Title: Effect of metformin on the whole-worm proteome of wild-type Caenorhabditis elegans

Wild-type Caenorhabditis elegans were grown from the L1 larval stage to about the young adult stage on plates containing 100 mM metformin or water, then whole worms were compared by label-free mass spectrometry. Metformin, a biguanide used to treat type 2 diabetes, acts partly through mitochondrial and energy-sensing pathways and extends lifespan in worms in a way that resembles dietary restriction. In this study metformin pretreatment protects worms from hydrogen peroxide made by mitis group streptococci by activating the oxidative stress regulator SKN-1.

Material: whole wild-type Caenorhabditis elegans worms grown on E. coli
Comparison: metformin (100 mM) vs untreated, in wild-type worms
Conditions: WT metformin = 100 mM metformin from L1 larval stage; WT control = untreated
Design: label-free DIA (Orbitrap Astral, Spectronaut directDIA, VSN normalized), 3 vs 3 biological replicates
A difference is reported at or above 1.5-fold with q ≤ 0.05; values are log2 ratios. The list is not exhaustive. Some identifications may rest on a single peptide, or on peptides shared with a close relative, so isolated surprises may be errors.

Of 5012 proteins tested, 125 were higher and 176 lower in “WT metformin” than in “WT control”.

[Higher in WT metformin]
adh-1 Alcohol dehydrogenase 1  +2.9, 3/3 agree
sodh-2 Alcohol dehydrogenase 2  +2.8, 3/3 agree
CELE_F22B8.7 MOSC domain-containing protein  +1.9, 3/3 agree
fmo-2 Flavin-containing monooxygenase  +1.9, 3/3 agree
mlt-11 Papilin  +1.5, 3/3 agree
cht-1 Probable endochitinase  +1.4, 3/3 agree
far-7 Fatty Acid/Retinol binding protein  +1.4, 3/3 agree
nxnr-1 protein-disulfide reductase  +1.3, 3/3 agree
mtre-1 Uncharacterized protein mtre-1  +1.3, 3/3 agree
C06E7.88 Secreted protein  +1.3, 3/3 agree
lsm-1 U6 snRNA-associated Sm-like protein LSm1  +1.3, 3/3 agree
icl-1 Bifunctional glyoxylate cycle protein  +1.2, 3/3 agree
cth-1 cystathionine gamma-lyase  +1.2, 3/3 agree
acs-2 AMP-binding domain-containing protein  +1.1, 3/3 agree
clec-266 C-type lectin domain-containing protein  +1.1, 3/3 agree
sym-1 Leucine-rich repeat-containing protein let-4  +1.1, 3/3 agree
ttbk-8.1 non-specific serine/threonine protein kinase  +1.1, 3/3 agree
ule-2 Uterine Lumin Expressed/locailized  +1.1, 3/3 agree
clec-83 C-type lectin domain-containing protein  +1.1, 3/3 agree
mlt-8 Uncharacterized protein  +1.0, 3/3 agree
CELE_F55B11.2 DUF19 domain-containing protein  +1.0, 3/3 agree
gba-1 Putative glucosylceramidase 1  +1.0, 3/3 agree
noah-1 NOmpA Homolog (Drosophila nompA: no mechanoreceptor potential A)  +1.0, 3/3 agree
hsp-12.3 SHSP domain-containing protein  +1.0, 3/3 agree
hex-1 Beta-hexosaminidase A  +1.0, 3/3 agree
noah-2 PAN domain protein  +1.0, 3/3 agree
gmap-1 GM2 Activator Protein family member  +0.9, 3/3 agree
hil-1 Histone H1.X  +0.9, 3/3 agree
CELE_H42K12.3 Apple domain-containing protein  +0.9, 3/3 agree
CELE_R02C2.7 DUF4440 domain-containing protein  +0.9, 3/3 agree
acs-11 Fatty Acid CoA Synthetase family  +0.9, 3/3 agree
CELE_T23B3.2 Plasma membrane proteolipid 3  +0.9, 3/3 agree
CELE_M01H9.3 Expressed conserved protein  +0.9, 3/3 agree
hmg-11 HMG  +0.9, 3/3 agree
CELE_F21C10.10 Precorrin-2 dehydrogenase  +0.9, 3/3 agree
asns-2 Asparagine synthetase [glutamine-hydrolyzing]  +0.9, 3/3 agree
CELE_ZK484.3 Histone H1  +0.8, 3/3 agree
lpr-5 LiPocalin-Related protein  +0.8, 3/3 agree
scl-2 SCP domain-containing protein  +0.8, 3/3 agree
CELE_Y32F6A.5 Retinoid-inducible serine carboxypeptidase  +0.8, 3/3 agree
CELE_T27A10.6 Uncharacterized protein  +0.8, 3/3 agree
ttr-17 Transthyretin-like family protein  +0.8, 3/3 agree
tag-297 ShKT domain-containing protein  +0.8, 3/3 agree
coel-1 Tubulin-specific chaperone cofactor E-like protein  +0.8, 3/3 agree
CELE_F21C10.9 N-acetyltransferase domain-containing protein  +0.8, 3/3 agree
nab-1 Neurabin-1  +0.8, 3/3 agree
lect-2 Leukocyte cell-derived chemotaxin-2 homolog  +0.8, 3/3 agree
CELE_T20B3.1 Choline/carnitine acyltransferase domain-containing protein  +0.8, 3/3 agree
hch-1 Zinc metalloproteinase nas-34  +0.8, 3/3 agree
dlg-1 Disks large homolog 1  +0.8, 3/3 agree
msp-10 Major sperm protein 10/36/56/76  +0.8, 3/3 agree
gsp-4 Serine/threonine-protein phosphatase PP1-delta  +0.8, 3/3 agree
CELE_T16G1.7 CHK kinase-like domain-containing protein  +0.7, 3/3 agree
CELE_F41E6.5 FMN hydroxy acid dehydrogenase domain-containing protein  +0.7, 3/3 agree
hil-3 Histone H1.3  +0.7, 3/3 agree
uncp-18 Syntaxin-binding protein 1  +0.7, 3/3 agree
myo-2 Myosin-2  +0.7, 3/3 agree
unc-89 Muscle M-line assembly protein unc-89  +0.7, 3/3 agree
epi-1 Laminin-like protein epi-1  +0.7, 3/3 agree
magu-4 PDZ domain-containing protein  +0.7, 3/3 agree
nep-1 Neprilysin-1  +0.7, 3/3 agree
CELE_ZK813.7 Neuropeptide-Like Protein  +0.7, 3/3 agree
clec-63 C-type LECtin  +0.7, 3/3 agree
aagr-1 P-type domain-containing protein  +0.7, 3/3 agree
sup-26 RRM domain-containing protein  +0.7, 3/3 agree
CELE_F26G1.5 Domain of unknown function DB domain-containing protein  +0.7, 3/3 agree
CELE_T09B4.5 Uncharacterized protein  +0.7, 3/3 agree
CELE_T19B10.2 DUF19 domain-containing protein  +0.7, 3/3 agree
CELE_F55G11.2 CUB-like domain-containing protein  +0.7, 3/3 agree
CELE_F54F7.3 DUF19 domain-containing protein  +0.7, 3/3 agree
CELE_D1005.2 UTP--glucose-1-phosphate uridylyltransferase  +0.7, 3/3 agree
rmd-3 Regulator of microtubule dynamics protein 1  +0.7, 3/3 agree
alh-5 Aldehyde dehydrogenase  +0.7, 3/3 agree
unc-22 Twitchin  +0.7, 3/3 agree
CELE_F25H9.6 Flavoprotein domain-containing protein  +0.7, 3/3 agree
myo-3 Myosin-3  +0.7, 3/3 agree
tln-1 FERM domain-containing protein  +0.7, 3/3 agree
cpg-24 Chondroitin sulfate proteoglycan 4  +0.7, 3/3 agree
C24B9.3 VWFA domain-containing protein  +0.7, 3/3 agree
best-14 Bestrophin homolog 14  +0.7, 2/2 agree
myo-1 Myosin-1  +0.7, 3/3 agree
lgmn-1 legumain  +0.7, 3/3 agree
pat-6 Paralyzed arrest at two-fold protein 6  +0.7, 3/3 agree
ttr-51 Transthyretin-like family protein  +0.7, 3/3 agree
glb-1 Globin-like protein  +0.7, 3/3 agree
ttr-30 TransThyretin-Related family domain  +0.7, 3/3 agree
smgl-1 Neuroblastoma-amplified sequence  +0.7, 3/3 agree
tasp-1 TASPase homolog  +0.7, 3/3 agree
endu-2 Endoribonuclease  +0.7, 3/3 agree
C29F7.2 CHK kinase-like domain-containing protein  +0.7, 3/3 agree
C05D9.9 TransThyretin-Related family domain  +0.7, 3/3 agree
lpr-6 LiPocalin-Related protein  +0.7, 3/3 agree
fbn-1 EGF-like domain-containing protein  +0.7, 3/3 agree
let-413 Protein Scribble homolog let-413  +0.7, 3/3 agree
ifa-3 Intermediate filament protein ifa-3  +0.7, 3/3 agree
C49F8.3 Domain of unknown function DB domain-containing protein  +0.6, 3/3 agree
gfi-2 ANK_REP_REGION domain-containing protein  +0.6, 3/3 agree
lam-2 Laminin-like protein lam-2  +0.6, 3/3 agree
lin-28 Protein lin-28  +0.6, 3/3 agree
F46C5.1 Uncharacterized protein F46C5.1  +0.6, 3/3 agree
arrd-25 Arrestin C-terminal-like domain-containing protein  +0.6, 3/3 agree
lec-2 Galectin domain-containing protein  +0.6, 3/3 agree
rpi-2 Protein XRP2  +0.6, 3/3 agree
CELE_F38E9.1 PLCXc domain-containing protein  +0.6, 3/3 agree
CELE_F32B5.1 arginine kinase  +0.6, 3/3 agree
gana-1 Alpha-galactosidase  +0.6, 3/3 agree
CELE_F11D5.1 PH domain-containing protein  +0.6, 3/3 agree
unc-120 Serum response factor homolog  +0.6, 3/3 agree
egl-21 Carboxypeptidase E  +0.6, 3/3 agree
emb-27 Cell division cycle protein 16 homolog  +0.6, 3/3 agree
test-1 Thyroglobulin type-1 domain-containing protein  +0.6, 3/3 agree
glf-1 Amine oxidase domain-containing protein  +0.6, 3/3 agree
CELE_Y73E7A.8 Mucin-5AC  +0.6, 3/3 agree
ifp-1 Intermediate filament protein ifp-1  +0.6, 3/3 agree
unc-70 Spectrin beta chain  +0.6, 3/3 agree
CELE_F49C12.15 Serine/arginine repetitive matrix protein 2-like  +0.6, 3/3 agree
C06A1.3 Putative serine/threonine-protein phosphatase C06A1.3  +0.6, 3/3 agree
C05D11.5 Putative hydroxypyruvate isomerase  +0.6, 3/3 agree
myo-5 MYOsin heavy chain structural genes  +0.6, 3/3 agree
CELE_Y73B6BL.27 CS domain-containing protein  +0.6, 3/3 agree
chtb-1 Chitin binding domain (ChtBD2) containing chtb-1  +0.6, 3/3 agree
CELE_R04B5.5 Sorbitol dehydrogenase  +0.6, 3/3 agree
atn-1 Alpha-actinin, sarcomeric  +0.6, 3/3 agree
gpb-2 Guanine nucleotide-binding protein subunit beta-2  +0.6, 3/3 agree
nmy-1 Myosin-11  +0.6, 3/3 agree

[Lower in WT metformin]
clec-47 C-type lectin domain-containing protein  -2.3, 2/2 agree
CELE_F08F3.4 NAD-dependent epimerase/dehydratase domain-containing protein  -1.9, 3/3 agree
fat-1 Omega-3 fatty acid desaturase fat-1  -1.7, 3/3 agree
oma-2 CCCH-type zinc finger protein oma-2  -1.6, 3/3 agree
vit-3 Vitellogenin-3  -1.6, 3/3 agree
vit-4 Vitellogenin-4  -1.6, 3/3 agree
vit-1 Vitellogenin-1  -1.6, 3/3 agree
acdh-1 Short/branched chain specific acyl-CoA dehydrogenase, mitochondrial  -1.5, 3/3 agree
dhs-25 Estradiol 17-beta-dehydrogenase 8  -1.5, 3/3 agree
col-184 Nematode cuticle collagen N-terminal domain-containing protein  -1.5, 2/2 agree
fat-2 Delta(12) fatty acid desaturase fat-2  -1.5, 3/3 agree
C30G12.2 DeHydrogenases, Short chain  -1.5, 3/3 agree
CELE_D1054.8 DeHydrogenases, Short chain  -1.5, 3/3 agree
C23H5.8 Reelin domain-containing protein  -1.5, 3/3 agree
cpr-9 Peptidase C1A papain C-terminal domain-containing protein  -1.4, 3/3 agree
rpl-14 Large ribosomal subunit protein eL14  -1.4, 3/3 agree
fat-7 Delta(9)-fatty-acid desaturase fat-7  -1.4, 3/3 agree
bcat-1 Branched-chain-amino-acid aminotransferase, cytosolic  -1.4, 3/3 agree
cat-4 GTP cyclohydrolase 1  -1.3, 3/3 agree
clec-1 C-type lectin domain-containing protein  -1.3, 3/3 agree
egrh-3 C2H2-type domain-containing protein  -1.3, 3/3 agree
rpl-28 Large ribosomal subunit protein eL28  -1.3, 3/3 agree
acs-1 Medium-chain acyl-CoA ligase ACSF2, mitochondrial  -1.3, 3/3 agree
col-106 Nematode cuticle collagen N-terminal domain-containing protein  -1.2, 3/3 agree
col-93 Nematode cuticle collagen N-terminal domain-containing protein  -1.2, 3/3 agree
col-122 Nematode cuticle collagen N-terminal domain-containing protein  -1.2, 3/3 agree
argn-1 Arginase  -1.2, 3/3 agree
vit-5 Vitellogenin-5  -1.2, 3/3 agree
fau-1 Ubiquitin-like domain-containing protein  -1.2, 3/3 agree
fat-6 Delta(9)-fatty-acid desaturase fat-6  -1.1, 3/3 agree
C01G8.1 Uncharacterized protein  -1.1, 3/3 agree
rpl-35A Large ribosomal subunit protein eL33  -1.1, 3/3 agree
cpr-1 Gut-specific cysteine proteinase  -1.1, 3/3 agree
pmt-1 Phosphoethanolamine N-methyltransferase 1  -1.1, 3/3 agree
spp-14 Saposin B-type domain-containing protein  -1.1, 3/3 agree
nasp-2 Tetratricopeptide SHNi-TPR domain-containing protein  -1.0, 3/3 agree
col-8 Cuticle collagen 8  -1.0, 3/3 agree
mex-5 Zinc finger protein mex-5  -1.0, 3/3 agree
mex-1 C3H1-type domain-containing protein  -1.0, 3/3 agree
hsp-16.1 Heat shock protein Hsp-16.1/Hsp-16.11  -1.0, 3/3 agree
rpl-37.1 Ribosomal protein L37  -1.0, 3/3 agree
spp-5 Saposin B-type domain-containing protein  -1.0, 3/3 agree
cey-3 CSD domain-containing protein  -1.0, 3/3 agree
pgl-3 Guanyl-specific ribonuclease pgl-3  -1.0, 3/3 agree
cey-2 CSD domain-containing protein  -1.0, 3/3 agree
pie-1 Pharynx and intestine in excess protein 1  -1.0, 3/3 agree
puf-3 PUM-HD domain-containing protein  -1.0, 3/3 agree
lsy-27 Zinc finger protein lsy-27  -1.0, 3/3 agree
tost-1 Protein tost-1  -1.0, 3/3 agree
eef-1B.1 Probable elongation factor 1-beta/1-delta 1  -0.9, 3/3 agree
oma-1 CCCH-type zinc finger protein oma-1  -0.9, 3/3 agree
alh-9 Putative aldehyde dehydrogenase family 7 member A1 homolog  -0.9, 3/3 agree
cpg-1 Chondroitin proteoglycan 1  -0.9, 3/3 agree
folt-2 Folate-like transporter 2  -0.9, 3/3 agree
sur-5 Acetoacetyl-CoA synthetase  -0.9, 3/3 agree
gcsh-1 Glycine cleavage system H protein  -0.9, 3/3 agree
gln-5 glutamine synthetase  -0.9, 3/3 agree
CELE_Y18D10A.11 Dynein regulatory complex subunit 4  -0.9, 3/3 agree
rpl-35 Large ribosomal subunit protein uL29  -0.9, 3/3 agree
gls-1 Germline survival defective-1  -0.9, 3/3 agree
rpl-21 Large ribosomal subunit protein eL21  -0.9, 3/3 agree
trpa-1 Transient receptor potential cation channel subfamily A member 1 homolog  -0.9, 2/2 agree
rps-2 Small ribosomal subunit protein uS5  -0.9, 3/3 agree
sec-61.a Translocon Sec61/SecY plug domain-containing protein  -0.9, 3/3 agree
far-2 Fatty-acid and retinol-binding protein 2  -0.9, 3/3 agree
gldc-1 Glycine cleavage system P protein  -0.9, 3/3 agree
cpr-5 Cathepsin B-like cysteine proteinase 5  -0.8, 3/3 agree
rpl-32 Large ribosomal subunit protein eL32  -0.8, 3/3 agree
CELE_Y47D3B.4 Glycosyltransferase family 92 protein  -0.8, 2/2 agree
rpl-13A Large ribosomal subunit protein uL13  -0.8, 3/3 agree
ldp-1 Lipid droplet localized protein  -0.8, 3/3 agree
elo-3 Putative fatty acid elongase 3  -0.8, 2/2 agree
cest-25 Carboxylesterase type B domain-containing protein  -0.8, 3/3 agree
cks-1 Cyclin-dependent kinases regulatory subunit  -0.8, 3/3 agree
daf-41 Co-chaperone protein daf-41  -0.8, 3/3 agree
sao-1 Suppressor of aph-1  -0.8, 3/3 agree
ugt-47 Putative UDP-glucuronosyltransferase ugt-47  -0.8, 3/3 agree
EEED8.3 Uncharacterized protein EEED8.3  -0.8, 3/3 agree
lin-41 Protein lin-41  -0.8, 3/3 agree
srh-30 Serpentine Receptor, class T  -0.8, 2/2 agree
cnc-8 CaeNaCin (Caenorhabditis bacteriocin)  -0.8, 3/3 agree
rps-7 Small ribosomal subunit protein eS7  -0.8, 3/3 agree
tbh-1 Tyramine beta-hydroxylase  -0.8, 3/3 agree
cbd-1 Chitin-binding domain protein cbd-1  -0.8, 3/3 agree
dhs-14 DeHydrogenases, Short chain  -0.8, 3/3 agree
vbh-1 RNA helicase  -0.8, 3/3 agree
hgo-1 Homogentisate 1,2-dioxygenase  -0.8, 3/3 agree
har-1 Hemiasterlin resistant protein 1  -0.8, 3/3 agree
ech-7 Enoyl-CoA hydratase, mitochondrial  -0.8, 3/3 agree
syp-4 Synaptonemal complex protein 4  -0.8, 3/3 agree
mesp-1 MEiotic SPindle  -0.8, 3/3 agree
car-1 Protein LSM14 homolog car-1  -0.8, 3/3 agree
rpb-6 Probable DNA-directed RNA polymerases I, II, and III subunit RPABC2  -0.8, 3/3 agree
ugt-12 Glucuronosyltransferase  -0.8, 3/3 agree
CELE_Y66D12A.16 Spen family transcriptional repressor  -0.7, 3/3 agree
mex-3 K Homology domain-containing protein  -0.7, 3/3 agree
kat-1 Acetyl-CoA acetyltransferase homolog, mitochondrial  -0.7, 3/3 agree
CELE_H06H21.11 Uncharacterized protein  -0.7, 3/3 agree
elo-1 Long chain fatty acid elongase 1  -0.7, 3/3 agree
hcp-1 HoloCentric chromosome binding Protein  -0.7, 3/3 agree
CELE_VF13D12L.3 Malate dehydrogenase  -0.7, 3/3 agree
mboa-7 Membrane-bound acylglycerophosphatidylinositol O-acyltransferase mboa-7  -0.7, 2/2 agree
CELE_T04G9.7 DUF148 domain-containing protein  -0.7, 3/3 agree
rps-9 Small ribosomal subunit protein uS4  -0.7, 3/3 agree
calu-1 Calumenin-like protein  -0.7, 3/3 agree
ifet-1 Translational repressor ifet-1  -0.7, 3/3 agree
ugt-48 Putative UDP-glucuronosyltransferase ugt-48  -0.7, 2/2 agree
tpxl-1 TPX2 domain-containing protein  -0.7, 3/3 agree
alh-8 Probable methylmalonate-semialdehyde/malonate-semialdehyde dehydrogenase [acylating], mitochondrial  -0.7, 3/3 agree
tag-53 Putative protein tag-53  -0.7, 3/3 agree
mbf-1 HTH cro/C1-type domain-containing protein  -0.7, 3/3 agree
CELE_Y105C5B.15 Purple acid phosphatase  -0.7, 3/3 agree
nlp-1 Neuropeptide-like protein 1  -0.7, 2/2 agree
dro-1 Protein Dr1  -0.7, 2/2 agree
mai-2 ATPase inhibitor mai-2, mitochondrial  -0.7, 3/3 agree
let-767 Very-long-chain 3-oxooacyl-coA reductase let-767  -0.7, 3/3 agree
retr-1 Retrotransposon-like protein 1  -0.7, 3/3 agree
rmd-1 Regulator of microtubule dynamics protein 1  -0.7, 3/3 agree
rpl-23 Large ribosomal subunit protein uL14  -0.7, 3/3 agree
gfat-2 glutamine--fructose-6-phosphate transaminase (isomerizing)  -0.7, 3/3 agree
rps-29 Small ribosomal subunit protein uS14  -0.7, 3/3 agree
mip-1 HTH OST-type domain-containing protein  -0.7, 2/2 agree
CELE_Y57E12AL.6 Uncharacterized protein  -0.7, 3/3 agree
CELE_W04A8.1 protein-serine/threonine phosphatase  -0.7, 3/3 agree
pod-2 Acetyl-CoA carboxylase  -0.7, 3/3 agree
vti-1 t-SNARE coiled-coil homology domain-containing protein  -0.7, 3/3 agree
T23D8.3 Protein LTV1 homolog  -0.7, 3/3 agree
ugt-29 Glucuronosyltransferase  -0.7, 3/3 agree
ugt-26 UDP-glucuronosyltransferase  -0.7, 3/3 agree
art-1 Probable very-long-chain enoyl-CoA reductase art-1  -0.7, 3/3 agree
mel-32 Serine hydroxymethyltransferase  -0.7, 3/3 agree
tbca-1 Tubulin-specific chaperone A  -0.7, 3/3 agree
hsp-16.48 Heat shock protein Hsp-16.48/Hsp-16.49  -0.7, 2/2 agree
hpo-8 Very-long-chain (3R)-3-hydroxyacyl-CoA dehydratase hpo-8  -0.6, 3/3 agree
upb-1 CN hydrolase domain-containing protein  -0.6, 3/3 agree
cyp-31a2 CYtochrome P450 family  -0.6, 3/3 agree
lbp-6 Fatty acid-binding protein homolog 6  -0.6, 3/3 agree
perm-4 PERMeable eggshell  -0.6, 3/3 agree
meg-1 Protein meg-1  -0.6, 2/2 agree
rpl-29 60S ribosomal protein L29  -0.6, 3/3 agree
dbt-1 Lipoamide acyltransferase component of branched-chain alpha-keto acid dehydrogenase complex, mitochondrial  -0.6, 3/3 agree
lsy-13 ING family member lsy-13  -0.6, 3/3 agree
ppat-1 Amidophosphoribosyltransferase  -0.6, 3/3 agree
ned-8 Ubiquitin-like protein NEDD8  -0.6, 3/3 agree
CELE_F38B6.4 Trifunctional purine biosynthetic protein adenosine-3  -0.6, 3/3 agree
spn-4 PIP-1  -0.6, 3/3 agree
CELE_Y7A5A.1 FAD-binding PCMH-type domain-containing protein  -0.6, 3/3 agree
CELE_K11D12.7 BPTI/Kunitz inhibitor domain-containing protein  -0.6, 3/3 agree
ZK512.7 Uncharacterized protein ZK512.7  -0.6, 3/3 agree
spat-2 Protein lilliputian  -0.6, 3/3 agree
rps-15 Small ribosomal subunit protein uS19  -0.6, 3/3 agree
sup-17 Disintegrin and metalloproteinase domain-containing protein 10 homolog  -0.6, 3/3 agree
rpl-6 Large ribosomal subunit protein eL6  -0.6, 3/3 agree
CELE_F40F11.3 Trigger_C domain-containing protein  -0.6, 3/3 agree
manf-1 Mesencephalic astrocyte-derived neurotrophic factor homolog  -0.6, 3/3 agree
gld-1 Female germline-specific tumor suppressor gld-1  -0.6, 3/3 agree
hip-1 STI1 domain-containing protein  -0.6, 3/3 agree
CELE_F29C6.1 TCTP domain-containing protein  -0.6, 3/3 agree
emb-9 Collagen alpha-1(IV) chain  -0.6, 3/3 agree
ZK512.4 Signal recognition particle 9 kDa protein  -0.6, 3/3 agree
lec-8 Probable galaptin lec-8  -0.6, 3/3 agree
rpl-19 Large ribosomal subunit protein eL19  -0.6, 3/3 agree
rpl-36 Large ribosomal subunit protein eL36  -0.6, 3/3 agree
rps-19 Small ribosomal subunit protein eS19  -0.6, 3/3 agree
cpn-1 CPN-1  -0.6, 3/3 agree
acbp-1 Acyl-CoA-binding protein homolog 1  -0.6, 3/3 agree
wago-4 Argonaute protein wago-4  -0.6, 3/3 agree
rpl-27 Large ribosomal subunit protein eL27  -0.6, 3/3 agree
dhc-4 Dynein heavy chain linker domain-containing protein  -0.6, 2/2 agree
pab-1 Polyadenylate-binding protein  -0.6, 3/3 agree
rpl-24 Large ribosomal subunit protein eL24  -0.6, 3/3 agree
ugt-62 UDP-glucuronosyltransferase  -0.6, 3/3 agree
lec-6 Galectin  -0.6, 3/3 agree
C08F8.3 Uncharacterized protein  -0.6, 3/3 agree
sqd-1 RRM domain-containing protein  -0.6, 3/3 agree
CELE_T14B4.3 VWFA domain-containing protein  -0.6, 3/3 agree

The alcohol dehydrogenases adh-1 and sodh-2 rise most strongly, followed by a MOSC domain protein and the flavin monooxygenase fmo-2. Meanwhile the vitellogenins and the fatty acid desaturases fat-1, fat-2 and fat-7 fall, a pattern reminiscent of dietary restriction-like reprogramming of metabolism and reproduction. Several cuticle collagens are lower and molting-related proteins such as mlt-11, mlt-8, noah-1 and noah-2 are higher, so some changes may reflect slightly delayed development on high-dose metformin rather than a direct drug effect.